LOC100788717 Sucrose synthase in Glycine max [K7MBG3]

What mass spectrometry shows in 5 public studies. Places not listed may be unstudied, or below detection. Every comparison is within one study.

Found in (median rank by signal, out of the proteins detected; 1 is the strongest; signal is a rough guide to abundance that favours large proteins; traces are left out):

tofu: rank 250 of 1300 (1 study)
miso (microbial community with Glycine max): rank 240 of 1200 (1 study)
seed: rank 420 of 3500 (1 study)
alternative protein food: rank 480 of 4300 (1 study)
root: rank 1600 of 5500 (1 study)
radicle: rank 1400 of 3100 (1 study)

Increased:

flooding (2 days) vs non-flooded, in wild type [roots including hypocotyl of 4-day-old soybean seedlings, cultivar Enrei]: 1.7× (n=3)